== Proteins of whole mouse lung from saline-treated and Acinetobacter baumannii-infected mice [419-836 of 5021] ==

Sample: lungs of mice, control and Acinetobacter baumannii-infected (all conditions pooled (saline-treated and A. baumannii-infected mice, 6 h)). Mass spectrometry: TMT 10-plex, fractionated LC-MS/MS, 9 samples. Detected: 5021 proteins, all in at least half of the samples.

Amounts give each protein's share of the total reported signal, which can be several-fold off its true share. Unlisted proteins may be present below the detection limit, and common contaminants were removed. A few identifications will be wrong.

419. H2-D1, H2-D1 protein [490 ppm]
420. Vps35, Vacuolar protein sorting-associated protein 35 [490 ppm]
421. Hspb1, Heat shock protein beta-1 [490 ppm]
422. Gna11, Guanine nucleotide-binding protein subunit alpha-11 [490 ppm]
423. Cpne1, Copine-1 [490 ppm]
424. Usp9x, Ubiquitin carboxyl-terminal hydrolase 9X [490 ppm]
425. Hnrnpab, Heterogeneous nuclear ribonucleoprotein A/B [490 ppm]
426. Yars1, Tyrosine--tRNA ligase, cytoplasmic [490 ppm]
427. Rps6ka3, Ribosomal protein S6 kinase alpha-3 [480 ppm]
428. Hspa4l, Heat shock 70 kDa protein 4L [480 ppm]
429. Capn1, Calpain-1 catalytic subunit [480 ppm]
430. Ywhag, 14-3-3 protein gamma [480 ppm]
431. Hnrnpl, Heterogeneous nuclear ribonucleoprotein L [480 ppm]
432. Hyou1, Hypoxia up-regulated protein 1 [480 ppm]
433. Dpp4, Dipeptidyl peptidase 4 [480 ppm]
434. Tpi1, Triosephosphate isomerase [480 ppm]
435. Kng1, Kininogen-1 [480 ppm]
436. Rpl4, Large ribosomal subunit protein uL4 [480 ppm]
437. Sdha, Succinate dehydrogenase [ubiquinone] flavoprotein subunit, mitochondrial [480 ppm]
438. Pgd, 6-phosphogluconate dehydrogenase, decarboxylating [480 ppm]
439. Cand1, Cullin-associated NEDD8-dissociated protein 1 [480 ppm]
440. Ganab, Neutral alpha-glucosidase AB [480 ppm]
441. Atp6v1a, V-type proton ATPase catalytic subunit A [480 ppm]
442. Macroh2a1, Core histone macro-H2A.1 [480 ppm]
443. Myl7, Myosin regulatory light chain 2, atrial isoform [480 ppm]
444. Erap1, Endoplasmic reticulum aminopeptidase 1 [470 ppm]
445. Pdha1, Pyruvate dehydrogenase E1 component subunit alpha, somatic form, mitochondrial [470 ppm]
446. Psmc3, 26S proteasome regulatory subunit 6A [470 ppm]
447. Rab7a, Ras-related protein Rab-7a [470 ppm]
448. Ptpn11, Tyrosine-protein phosphatase non-receptor type 11 [470 ppm]
449. Arhgef7, Rho guanine nucleotide exchange factor 7 [470 ppm]
450. Cfh, Complement factor H [470 ppm]
451. Coro1a, Coronin-1A [470 ppm]
452. Bgn, Biglycan [470 ppm]
453. Pitpna, Phosphatidylinositol transfer protein alpha isoform [470 ppm]
454. Maob, Amine oxidase [flavin-containing] B [470 ppm]
455. Pccb, Propionyl-CoA carboxylase beta chain, mitochondrial [470 ppm]
456. Syne1, Nesprin-1 [470 ppm]
457. Txn, Thioredoxin [470 ppm]
458. Akr1a1, Aldo-keto reductase family 1 member A1 [470 ppm]
459. Glg1, Golgi apparatus protein 1 [470 ppm]
460. Tcp1, T-complex protein 1 subunit alpha [470 ppm]
461. C4b/C4a, Complement C4-B [470 ppm]
462. Gsto1, Glutathione S-transferase omega-1 [470 ppm]
463. Elmo1, Engulfment and cell motility protein 1 [470 ppm]
464. Icam1, Intercellular adhesion molecule 1 [470 ppm]
465. F2, Prothrombin [470 ppm]
466. Fkbp4, Peptidyl-prolyl cis-trans isomerase FKBP4 [460 ppm]
467. Synm, Synemin [460 ppm]
468. Col1a1, Collagen alpha-1(I) chain [460 ppm]
469. Ckm, Creatine kinase M-type [460 ppm]
470. Sftpb, Pulmonary surfactant-associated protein B [460 ppm]
471. Sntb2, Beta-2-syntrophin [460 ppm]
472. Magi3, Membrane-associated guanylate kinase, WW and PDZ domain-containing protein 3 [460 ppm]
473. Lyn, Tyrosine-protein kinase Lyn [460 ppm]
474. Tppp3, Tubulin polymerization-promoting protein family member 3 [460 ppm]
475. Rasip1, Ras-interacting protein 1 [460 ppm]
476. Ddb1, DNA damage-binding protein 1 [460 ppm]
477. Pygm, Glycogen phosphorylase, muscle form [460 ppm]
478. Psap, Prosaposin [460 ppm]
479. Tnxb, Tenascin-X [460 ppm]
480. Bcap31, B-cell receptor-associated protein 31 [450 ppm]
481. Snrnp200, U5 small nuclear ribonucleoprotein 200 kDa helicase [450 ppm]
482. Eef1g, Elongation factor 1-gamma [450 ppm]
483. Septin11, Septin-11 [450 ppm]
484. Dstn, Destrin [450 ppm]
485. Syne2, Nesprin-2 [450 ppm]
486. Chd4, Chromodomain-helicase-DNA-binding protein 4 [450 ppm]
487. Anxa7, Annexin A7 [450 ppm]
488. Ide, Insulin-degrading enzyme [450 ppm]
489. Gpd2, Glycerol-3-phosphate dehydrogenase, mitochondrial [450 ppm]
490. Ca4, Carbonic anhydrase 4 [450 ppm]
491. Akap12, A-kinase anchor protein 12 [450 ppm]
492. Ifi47, GTP-binding protein [440 ppm]
493. Cct6a, T-complex protein 1 subunit zeta [440 ppm]
494. Slc4a1, Band 3 anion transport protein [440 ppm]
495. Dnm2, Dynamin-2 [440 ppm]
496. Hcfc1, Host cell factor 1 [440 ppm]
497. Krt18, Keratin, type I cytoskeletal 18 [440 ppm]
498. Mpo, Myeloperoxidase [440 ppm]
499. Tars1, Threonine--tRNA ligase 1, cytoplasmic [440 ppm]
500. Syncrip, Heterogeneous nuclear ribonucleoprotein Q [440 ppm]
501. Ckap4, Cytoskeleton-associated protein 4 [440 ppm]
502. Vat1, Synaptic vesicle membrane protein VAT-1 homolog [440 ppm]
503. Nsfl1c, NSFL1 cofactor p47 [440 ppm]
504. Acaa2, 3-ketoacyl-CoA thiolase, mitochondrial [430 ppm]
505. Sorbs3, Vinexin [430 ppm]
506. Sf3b3, Splicing factor 3B subunit 3 [430 ppm]
507. Copb1, Coatomer subunit beta [430 ppm]
508. Flnc, Filamin-C [430 ppm]
509. Sec31a, Protein transport protein Sec31A [430 ppm]
510. Rplp2, Large ribosomal subunit protein P2 [430 ppm]
511. Ap3b1, AP-3 complex subunit beta-1 [420 ppm]
512. Prdx2, Peroxiredoxin-2 [420 ppm]
513. Nampt, Nicotinamide phosphoribosyltransferase [420 ppm]
514. Acadvl, Very long-chain specific acyl-CoA dehydrogenase, mitochondrial [420 ppm]
515. Ap2m1, AP-2 complex subunit mu [420 ppm]
516. Cemip2, Cell surface hyaluronidase [420 ppm]
517. Puf60, Poly(U)-binding-splicing factor PUF60 [420 ppm]
518. Cyp4b1, Cytochrome P450 4B1 [420 ppm]
519. Gbp2, Guanylate-binding protein 2 [420 ppm]
520. Ddah2, Putative hydrolase DDAH2 [420 ppm]
521. Kars1, Lysine--tRNA ligase [420 ppm]
522. Src, Proto-oncogene tyrosine-protein kinase Src [420 ppm]
523. Suclg2, Succinate--CoA ligase [GDP-forming] subunit beta, mitochondrial [420 ppm]
524. Ppp1ca, Serine/threonine-protein phosphatase PP1-alpha catalytic subunit [420 ppm]
525. Hnrnpr, Heterogeneous nuclear ribonucleoprotein R [420 ppm]
526. Nckap1, Nck-associated protein 1 [410 ppm]
527. Arpc2, Actin-related protein 2/3 complex subunit 2 [410 ppm]
528. Nt5e, 5'-nucleotidase [410 ppm]
529. Rras2, Ras-related protein R-Ras2 [410 ppm]
530. Epb41, Protein 4.1 [410 ppm]
531. Gstk1, Glutathione S-transferase kappa 1 [410 ppm]
532. Pfn1, Profilin-1 [410 ppm]
533. Aldh6a1, Methylmalonate-semialdehyde/malonate-semialdehyde dehydrogenase [acylating], mitochondrial [410 ppm]
534. Vasp, Vasodilator-stimulated phosphoprotein [410 ppm]
535. Rac1, Ras-related C3 botulinum toxin substrate 1 [410 ppm]
536. Tpt1, Translationally-controlled tumor protein [410 ppm]
537. Atp5f1c, ATP synthase F(1) complex subunit gamma, mitochondrial [410 ppm]
538. Ighm, Immunoglobulin heavy constant mu [410 ppm]
539. Apoh, Beta-2-glycoprotein 1 [410 ppm]
540. Itga3, Integrin alpha-3 [410 ppm]
541. Pdzd2, PDZ domain-containing 2 [410 ppm]
542. Vdac1, Uncharacterized protein [410 ppm]
543. Kif13b, Kinesin family member 13B [410 ppm]
544. Klc1, Kinesin light chain 1 [410 ppm]
545. Gstp1/Gstp2, Glutathione S-transferase P 1 [410 ppm]
546. Ruvbl2, RuvB-like 2 [410 ppm]
547. Ltbp4, Latent-transforming growth factor beta-binding protein 4 [410 ppm]
548. Me1, NADP-dependent malic enzyme [400 ppm]
549. Ddx39b, Spliceosome RNA helicase Ddx39b [400 ppm]
550. Copb2, Coatomer subunit beta' [400 ppm]
551. Sec61a1/Sec61a2, Protein transport protein Sec61 subunit alpha isoform 1 [400 ppm]
552. Itgb2, Integrin beta-2 [400 ppm]
553. Rigi, Antiviral innate immune response receptor RIG-I [400 ppm]
554. Rhoa, Transforming protein RhoA [400 ppm]
555. Pde5a, cGMP-specific 3',5'-cyclic phosphodiesterase [400 ppm]
556. Dnm1l, Dynamin-1-like protein [400 ppm]
557. Dock9, Dedicator of cytokinesis protein 9 [400 ppm]
558. Coro1c, Coronin-1C [400 ppm]
559. Hnrnpa1, Heterogeneous nuclear ribonucleoprotein A1 [400 ppm]
560. Col1a2, Collagen alpha-2(I) chain [400 ppm]
561. Ctsb, Cathepsin B [400 ppm]
562. Pak2, Serine/threonine-protein kinase PAK 2 [400 ppm]
563. Pdlim1, PDZ and LIM domain protein 1 [400 ppm]
564. Pdlim5, PDZ and LIM domain protein 5 [400 ppm]
565. Ssb, Lupus La protein homolog [400 ppm]
566. Slmap, Sarcolemmal membrane-associated protein [400 ppm]
567. Sftpa1, Pulmonary surfactant-associated protein A [390 ppm]
568. Sbds, Ribosome maturation protein SBDS [390 ppm]
569. Rpl6, Large ribosomal subunit protein eL6 [390 ppm]
570. Huwe1, E3 ubiquitin-protein ligase HUWE1 [390 ppm]
571. Ywhaq, 14-3-3 protein theta [390 ppm]
572. Ak3, GTP:AMP phosphotransferase AK3, mitochondrial [390 ppm]
573. Ddx17, Probable ATP-dependent RNA helicase DDX17 [390 ppm]
574. Psmc5, 26S proteasome regulatory subunit 8 [390 ppm]
575. Hk1, Hexokinase-1 [390 ppm]
576. Sf3b2, Splicing factor 3B subunit 2 [390 ppm]
577. Gnas, Guanine nucleotide-binding protein G(s) subunit alpha isoforms short [390 ppm]
578. Tmcc2, Transmembrane and coiled-coil domains protein 2 [390 ppm]
579. Parva, Alpha-parvin [390 ppm]
580. Hp1bp3, Heterochromatin protein 1-binding protein 3 [390 ppm]
581. Vdac2, Non-selective voltage-gated ion channel VDAC2 [390 ppm]
582. Rsu1, Ras suppressor protein 1 [390 ppm]
583. Vapa, Vesicle-associated membrane protein-associated protein A [390 ppm]
584. Aifm1, Apoptosis-inducing factor 1, mitochondrial [380 ppm]
585. Igf2r, Cation-independent mannose-6-phosphate receptor [380 ppm]
586. Gucy1a1, Guanylate cyclase soluble subunit alpha-1 [380 ppm]
587. Add1, Alpha-adducin [380 ppm]
588. Shank3, SH3 and multiple ankyrin repeat domains protein 3 [380 ppm]
589. Ptges3, Prostaglandin E synthase 3 [380 ppm]
590. Hmgb2, High mobility group protein B2 [380 ppm]
591. Echs1, Enoyl-CoA hydratase, mitochondrial [380 ppm]
592. Sh3bgrl3, SH3 domain-binding glutamic acid-rich-like protein 3 [380 ppm]
593. Sqor, Sulfide:quinone oxidoreductase, mitochondrial [380 ppm]
594. Pebp1, Phosphatidylethanolamine-binding protein 1 [380 ppm]
595. Acap2, Arf-GAP with coiled-coil, ANK repeat and PH domain-containing protein 2 [380 ppm]
596. Cttn, Src substrate cortactin [380 ppm]
597. Sparc, SPARC [380 ppm]
598. Cd38, ADP-ribosyl cyclase/cyclic ADP-ribose hydrolase 1 [380 ppm]
599. Prdx5, Peroxiredoxin-5, mitochondrial [380 ppm]
600. Ugp2, UTP--glucose-1-phosphate uridylyltransferase [370 ppm]
601. Myef2, Myelin expression factor 2 [370 ppm]
602. Ldha, L-lactate dehydrogenase [370 ppm]
603. Actn2, Alpha-actinin-2 [370 ppm]
604. Plxnb2, Plexin-B2 [370 ppm]
605. Dpp3, Dipeptidyl peptidase 3 [370 ppm]
606. Rps4x, Small ribosomal subunit protein eS4 [370 ppm]
607. Uqcrc2, Cytochrome b-c1 complex subunit 2, mitochondrial [370 ppm]
608. Spon1, Spondin-1 [370 ppm]
609. Blmh, Bleomycin hydrolase [370 ppm]
610. Esd, S-formylglutathione hydrolase [370 ppm]
611. Eftud2, 116 kDa U5 small nuclear ribonucleoprotein component [370 ppm]
612. H3c2/H3c1, Histone H3.2 [370 ppm]
613. Hsph1, Heat shock protein 105 kDa [370 ppm]
614. Pdhb, Pyruvate dehydrogenase E1 component subunit beta, mitochondrial [370 ppm]
615. Adk, Adenosine kinase [370 ppm]
616. Aars1, Alanine--tRNA ligase, cytoplasmic [370 ppm]
617. Hnrnpf, Heterogeneous nuclear ribonucleoprotein F [370 ppm]
618. Pdlim2, PDZ and LIM domain protein 2 [370 ppm]
619. Ran, GTP-binding nuclear protein Ran [370 ppm]
620. Acsl1, Long-chain-fatty-acid--CoA ligase 1 [370 ppm]
621. Anp32a, Acidic leucine-rich nuclear phosphoprotein 32 family member A [370 ppm]
622. Rap1b, Ras-related protein Rap-1b [370 ppm]
623. Cpne3, Copine-3 [370 ppm]
624. Iars2, Isoleucine--tRNA ligase, mitochondrial [370 ppm]
625. Smc3, Structural maintenance of chromosomes protein 3 [370 ppm]
626. Gspt1/Gspt2, Eukaryotic peptide chain release factor GTP-binding subunit ERF3A [360 ppm]
627. Cyfip1, Cytoplasmic FMR1-interacting protein 1 [360 ppm]
628. Apmap, Adipocyte plasma membrane-associated protein [360 ppm]
629. Ddah1, N(G),N(G)-dimethylarginine dimethylaminohydrolase 1 [360 ppm]
630. Pxn, Paxillin [360 ppm]
631. C5, Complement C5 [360 ppm]
632. Cgnl1, Cingulin-like protein 1 [360 ppm]
633. Rps6, Small ribosomal subunit protein eS6 [360 ppm]
634. Psma3, Proteasome subunit alpha type-3 [360 ppm]
635. Sorbs1, Sorbin and SH3 domain-containing protein 1 [360 ppm]
636. Mecp2, Methyl-CpG-binding protein 2 [360 ppm]
637. Cdc37, Hsp90 co-chaperone Cdc37 [360 ppm]
638. Rnh1, Ribonuclease inhibitor [360 ppm]
639. Cs, Citrate synthase, mitochondrial [360 ppm]
640. Etfdh, Electron transfer flavoprotein-ubiquinone oxidoreductase, mitochondrial [360 ppm]
641. Rab12, Ras-related protein Rab-12 [360 ppm]
642. Steap3, Metalloreductase STEAP3 [360 ppm]
643. Unc45a, Protein unc-45 homolog A [360 ppm]
644. Dbt, Lipoamide acyltransferase component of branched-chain alpha-keto acid dehydrogenase complex, mitochondrial [360 ppm]
645. Uaca, Uveal autoantigen with coiled-coil domains and ankyrin repeats [360 ppm]
646. Ablim1, Actin-binding LIM protein 1 [360 ppm]
647. Dock1, Dedicator of cytokinesis protein 1 [360 ppm]
648. Serbp1, SERPINE1 mRNA-binding protein 1 [360 ppm]
649. Pygl, Glycogen phosphorylase, liver form [360 ppm]
650. Calu, Calumenin [360 ppm]
651. Arf5, ADP-ribosylation factor 5 [360 ppm]
652. Gprc5a, Retinoic acid-induced protein 3 [360 ppm]
653. Gda, Guanine deaminase [350 ppm]
654. Itih4, Inter alpha-trypsin inhibitor, heavy chain 4 [350 ppm]
655. Opa1, Dynamin-like GTPase OPA1, mitochondrial [350 ppm]
656. Ptgfrn, Prostaglandin F2 receptor negative regulator [350 ppm]
657. Top1, DNA topoisomerase 1 [350 ppm]
658. Psmc6, 26S proteasome regulatory subunit 10B [350 ppm]
659. Snx2, Sorting nexin-2 [350 ppm]
660. Naprt, Nicotinate phosphoribosyltransferase [350 ppm]
661. Aldh1l1, Cytosolic 10-formyltetrahydrofolate dehydrogenase [350 ppm]
662. Dpysl3, Dihydropyrimidinase-related protein 3 [350 ppm]
663. Lbr, Delta(14)-sterol reductase LBR [350 ppm]
664. Aco1, Cytoplasmic aconitate hydratase [350 ppm]
665. Pcca, Propionyl-CoA carboxylase alpha chain, mitochondrial [350 ppm]
666. Ighg3, Ig gamma-3 chain C region [350 ppm]
667. Oplah, 5-oxoprolinase [350 ppm]
668. Rpl3, Large ribosomal subunit protein uL3 [350 ppm]
669. Add3, Gamma-adducin [350 ppm]
670. Matr3, Matrin-3 [350 ppm]
671. Aldh3a2, Aldehyde dehydrogenase family 3 member A2 [350 ppm]
672. Specc1l, Cytospin-A [350 ppm]
673. Stat1, Signal transducer and activator of transcription 1 [350 ppm]
674. Adh1, Alcohol dehydrogenase 1 [350 ppm]
675. Prkcd, Protein kinase C delta type [350 ppm]
676. Ppp2cb, Serine/threonine-protein phosphatase 2A catalytic subunit beta isoform [350 ppm]
677. Dctn2, Dynactin subunit 2 [350 ppm]
678. Nap1l4, Nucleosome assembly protein 1-like 4 [350 ppm]
679. Cmpk1, UMP-CMP kinase [350 ppm]
680. Pa2g4, Proliferation-associated protein 2G4 [350 ppm]
681. Rplp0, Large ribosomal subunit protein uL10 [340 ppm]
682. Clic1, Chloride intracellular channel protein 1 [340 ppm]
683. Crocc2, Ciliary rootlet coiled-coil protein 2 [340 ppm]
684. Idh3a, Isocitrate dehydrogenase [NAD] subunit alpha, mitochondrial [340 ppm]
685. Lrrfip1, Leucine-rich repeat flightless-interacting protein 1 [340 ppm]
686. Ccar2, Cell cycle and apoptosis regulator protein 2 [340 ppm]
687. Septin9, Septin-9 [340 ppm]
688. Cdh1, Cadherin-1 [340 ppm]
689. Thop1, Thimet oligopeptidase [340 ppm]
690. Pdia6, Protein disulfide-isomerase A6 [340 ppm]
691. Pds5b, Sister chromatid cohesion protein PDS5 homolog B [340 ppm]
692. Eif4g2, Eukaryotic translation initiation factor 4 gamma 2 [340 ppm]
693. Hdgf, Hepatoma-derived growth factor [340 ppm]
694. Mccc1, Methylcrotonoyl-CoA carboxylase subunit alpha, mitochondrial [340 ppm]
695. Farsb, Phenylalanine--tRNA ligase beta subunit [340 ppm]
696. Rpsa, Small ribosomal subunit protein uS2 [340 ppm]
697. Ass1, Argininosuccinate synthase [340 ppm]
698. Cd36, Platelet glycoprotein 4 [340 ppm]
699. Ptk7, Inactive tyrosine-protein kinase 7 [340 ppm]
700. Eif4g1, Eukaryotic translation initiation factor 4 gamma 1 [340 ppm]
701. Ndufv1, NADH dehydrogenase [ubiquinone] flavoprotein 1, mitochondrial [340 ppm]
702. Hibch, 3-hydroxyisobutyryl-CoA hydrolase, mitochondrial [340 ppm]
703. Apeh, Acylamino-acid-releasing enzyme [340 ppm]
704. Aldh9a1, 4-trimethylaminobutyraldehyde dehydrogenase [340 ppm]
705. Pfkm, ATP-dependent 6-phosphofructokinase, muscle type [340 ppm]
706. Tmsb10, Thymosin beta-10 [340 ppm]
707. Plcb4, 1-phosphatidylinositol 4,5-bisphosphate phosphodiesterase [330 ppm]
708. Dync1li1, Cytoplasmic dynein 1 light intermediate chain 1 [330 ppm]
709. Hnrnpa3, Heterogeneous nuclear ribonucleoprotein A3 [330 ppm]
710. Vars1, Valine--tRNA ligase [330 ppm]
711. Clic4, Chloride intracellular channel protein 4 [330 ppm]
712. Flot1, Flotillin-1 [330 ppm]
713. Nedd4, E3 ubiquitin-protein ligase NEDD4 [330 ppm]
714. Myo5b, Unconventional myosin-Vb [330 ppm]
715. Lars1, Leucine--tRNA ligase, cytoplasmic [330 ppm]
716. Acsl5, Long-chain-fatty-acid--CoA ligase 5 [330 ppm]
717. Rbp1, Retinol-binding protein 1 [330 ppm]
718. Tst, Thiosulfate sulfurtransferase [330 ppm]
719. Skt, Sickle tail protein [330 ppm]
720. Pafah1b1, Platelet-activating factor acetylhydrolase IB subunit beta [330 ppm]
721. Acin1, Apoptotic chromatin condensation inducer in the nucleus [330 ppm]
722. Abca3, Phospholipid-transporting ATPase ABCA3 [330 ppm]
723. Crat, Carnitine O-acetyltransferase [330 ppm]
724. Dbi, Acyl-CoA-binding protein [330 ppm]
725. Sdhb, Succinate dehydrogenase [ubiquinone] iron-sulfur subunit, mitochondrial [330 ppm]
726. Llgl2, LLGL scribble cell polarity complex component 2 [330 ppm]
727. Nudc, Nuclear migration protein nudC [330 ppm]
728. Ddx46, Probable ATP-dependent RNA helicase DDX46 [330 ppm]
729. Eif3c, Eukaryotic translation initiation factor 3 subunit C [330 ppm]
730. Nup153, Nuclear pore complex protein Nup153 [330 ppm]
731. Palld, Palladin [330 ppm]
732. Stat3, Signal transducer and activator of transcription 3 [330 ppm]
733. Xpnpep1, Xaa-Pro aminopeptidase 1 [330 ppm]
734. Mcam, Cell surface glycoprotein MUC18 [330 ppm]
735. Scel, Sciellin [330 ppm]
736. Arhgap31, Rho GTPase-activating protein 31 [330 ppm]
737. Nars1, Asparagine--tRNA ligase, cytoplasmic [330 ppm]
738. Mapk3, Mitogen-activated protein kinase 3 [330 ppm]
739. Itgb3, Integrin beta-3 [330 ppm]
740. Septin4, Septin-4 [330 ppm]
741. Slc25a24, Mitochondrial adenyl nucleotide antiporter SLC25A24 [320 ppm]
742. Flii, Protein flightless-1 homolog [320 ppm]
743. Itga6, Integrin alpha-6 [320 ppm]
744. Mtdh, Protein LYRIC [320 ppm]
745. Nutf2, Nuclear transport factor 2 [320 ppm]
746. Tufm, Elongation factor Tu, mitochondrial [320 ppm]
747. Plcb3, 1-phosphatidylinositol 4,5-bisphosphate phosphodiesterase beta-3 [320 ppm]
748. Ppid, Peptidyl-prolyl cis-trans isomerase D [320 ppm]
749. Myzap, Myocardial zonula adherens protein [320 ppm]
750. Cfi, Complement factor I [320 ppm]
751. Fbln5, Fibulin-5 [320 ppm]
752. Arhgef17, Rho guanine nucleotide exchange factor 17 [320 ppm]
753. Myo1e, Unconventional myosin-Ie [320 ppm]
754. Pgm2, Phosphopentomutase [320 ppm]
755. Phb1, Prohibitin 1 [320 ppm]
756. Acsf2, Medium-chain acyl-CoA ligase ACSF2, mitochondrial [320 ppm]
757. Rpl12, Large ribosomal subunit protein uL11 [320 ppm]
758. Tns3, Tensin-3 [320 ppm]
759. Dock7, Dedicator of cytokinesis protein 7 [320 ppm]
760. Rps10, Small ribosomal subunit protein eS10 [320 ppm]
761. Sh3bgrl, Adapter Sh3bgrl [320 ppm]
762. Col12a1, Collagen alpha-1(XII) chain [320 ppm]
763. Copg1, Coatomer subunit gamma-1 [320 ppm]
764. Tgfb1i1, Transforming growth factor beta-1-induced transcript 1 protein [310 ppm]
765. Rab14, Ras-related protein Rab-14 [310 ppm]
766. Rab5c, Ras-related protein Rab-5C [310 ppm]
767. Col4a1, Collagen alpha-1(IV) chain [310 ppm]
768. Mapt, Microtubule-associated protein tau [310 ppm]
769. Itga8, Integrin alpha-8 [310 ppm]
770. Got1, Aspartate aminotransferase, cytoplasmic [310 ppm]
771. Ktn1, Kinectin [310 ppm]
772. Xpo5, Exportin-5 [310 ppm]
773. Pnp, Purine nucleoside phosphorylase [310 ppm]
774. Ppib, Peptidyl-prolyl cis-trans isomerase B [310 ppm]
775. Flot2, Flotillin-2 [310 ppm]
776. Hgs, Hepatocyte growth factor-regulated tyrosine kinase substrate [310 ppm]
777. Rab11b/Rab11a, Ras-related protein Rab-11B [310 ppm]
778. Aldh7a1, Alpha-aminoadipic semialdehyde dehydrogenase [310 ppm]
779. Fmnl3, Formin-like protein 3 [310 ppm]
780. Csk, Tyrosine-protein kinase CSK [310 ppm]
781. Nherf2, Na(+)/H(+) exchange regulatory cofactor NHE-RF2 [310 ppm]
782. Dynll1, Dynein light chain 1, cytoplasmic [310 ppm]
783. Arhgap1, Rho GTPase-activating protein 1 [310 ppm]
784. Rnpep, Aminopeptidase B [310 ppm]
785. Pura, Transcriptional activator protein Pur-alpha [310 ppm]
786. Hspe1, 10 kDa heat shock protein, mitochondrial [310 ppm]
787. Gart, Trifunctional purine biosynthetic protein adenosine-3 [310 ppm]
788. Tnpo1, Transportin-1 [310 ppm]
789. Hnrnpul1, Heterogeneous nuclear ribonucleoprotein U-like protein 1 [310 ppm]
790. Pfas, Phosphoribosylformylglycinamidine synthase [310 ppm]
791. Ap1b1, AP-1 complex subunit beta-1 [300 ppm]
792. Psmd13, 26S proteasome non-ATPase regulatory subunit 13 [300 ppm]
793. Specc1, Cytospin-B [300 ppm]
794. Hadh, Hydroxyacyl-coenzyme A dehydrogenase, mitochondrial [300 ppm]
795. Dcps, m7GpppX diphosphatase [300 ppm]
796. Rbm14, RNA-binding protein 14 [300 ppm]
797. Ppp5c, Serine/threonine-protein phosphatase 5 [300 ppm]
798. Eif2s1, Eukaryotic translation initiation factor 2 subunit 1 [300 ppm]
799. Gna13, Guanine nucleotide-binding protein subunit alpha-13 [300 ppm]
800. Arhgap45, Rho GTPase-activating protein 45 [300 ppm]
801. Cnot1, CCR4-NOT transcription complex subunit 1 [300 ppm]
802. Phldb1, Pleckstrin homology-like domain family B member 1 [300 ppm]
803. H1-0, Histone H1.0 [300 ppm]
804. Fermt3, Fermitin family homolog 3 [300 ppm]
805. Gclc, Glutamate--cysteine ligase catalytic subunit [300 ppm]
806. Maoa, Amine oxidase [flavin-containing] A [300 ppm]
807. Cbr1, Carbonyl reductase [NADPH] 1 [300 ppm]
808. Pygb, Glycogen phosphorylase, brain form [300 ppm]
809. Txndc5, Thioredoxin domain-containing protein 5 [300 ppm]
810. Pgp, Glycerol-3-phosphate phosphatase [300 ppm]
811. Eif4a3, Eukaryotic initiation factor 4A-III [300 ppm]
812. Cyp2d22, Cytochrome P450 CYP2D22 [300 ppm]
813. Qars1, Glutamine--tRNA ligase [300 ppm]
814. Eif3l, Eukaryotic translation initiation factor 3 subunit L [300 ppm]
815. Sec23ip, SEC23-interacting protein [300 ppm]
816. Zyx, Zyxin [300 ppm]
817. Lgals3, Galectin-3 [300 ppm]
818. Tardbp, TAR DNA-binding protein 43 [300 ppm]
819. Lsp1, Lymphocyte-specific protein 1 [300 ppm]
820. Vps29, Vacuolar protein sorting-associated protein 29 [300 ppm]
821. Ptbp1, Polypyrimidine tract-binding protein 1 [300 ppm]
822. Eci1, Enoyl-CoA delta isomerase 1, mitochondrial [300 ppm]
823. Ddost, Dolichyl-diphosphooligosaccharide--protein glycosyltransferase 48 kDa subunit [300 ppm]
824. Cyp1a1, Cytochrome P450 1A1 [300 ppm]
825. Tubb2a, Tubulin beta-2A chain [300 ppm]
826. Slc25a12, Electrogenic aspartate/glutamate antiporter SLC25A12, mitochondrial [300 ppm]
827. Prkaa1, 5'-AMP-activated protein kinase catalytic subunit alpha-1 [300 ppm]
828. Ddx1, ATP-dependent RNA helicase DDX1 [290 ppm]
829. Bzw1, eIF5-mimic protein 2 [290 ppm]
830. Rpn2, Dolichyl-diphosphooligosaccharide--protein glycosyltransferase subunit 2 [290 ppm]
831. Cfb, Complement factor B [290 ppm]
832. Tubb1, Tubulin beta-1 chain [290 ppm]
833. Pi4ka, Phosphatidylinositol 4-kinase alpha [290 ppm]
834. Fmo3, Flavin-containing monooxygenase 3 [290 ppm]
835. Rtcb, RNA-splicing ligase RtcB homolog [290 ppm]
836. Grb2, Growth factor receptor-bound protein 2 [290 ppm]